Title: BUD32, EKC/KEOPS complex subunit BUD32, Saccharomyces cerevisiae [P53323]

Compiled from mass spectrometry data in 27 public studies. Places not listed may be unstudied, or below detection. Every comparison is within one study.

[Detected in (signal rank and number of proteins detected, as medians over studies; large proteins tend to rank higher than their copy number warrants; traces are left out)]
cultured cells: no. 2200 of 3800 (24 studies, middle half 1800 to 2400)

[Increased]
nitrogen limitation (C/N 30) vs carbon limitation — Saccharomyces cerevisiae chemostat cultures at dilution rate 0.2 per hour — 1.7x (n=2)
nitrogen limitation (C/N 50) vs carbon limitation — Saccharomyces cerevisiae chemostat cultures at dilution rate 0.2 per hour — 2.1x (n=2)
nitrogen limitation (C/N 115) vs carbon limitation — Saccharomyces cerevisiae chemostat cultures at dilution rate 0.2 per hour — 2.9x (n=2)
42 °C for 30 min vs 25 °C, Hsf1-depleted Msn2/4-deleted cells — Saccharomyces cerevisiae anchor-away strain cells — 2.4x (n=3)
UPF3 deletion vs wild type — Saccharomyces cerevisiae cells — 2.6x (n=4)
desiccated and rehydrated soluble fraction vs total lysate — clarified lysate of Saccharomyces cerevisiae BY4742 cells from log-phase culture — 1.5x (n=3)

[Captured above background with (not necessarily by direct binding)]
UV-crosslinked photoreactive cholesterol pull-down vs non-crosslinked control — cytosol fraction of Saccharomyces cerevisiae enriched for sterol-binding proteins, captured with photoreactive clickable cholesterol — 2.9x (n=4)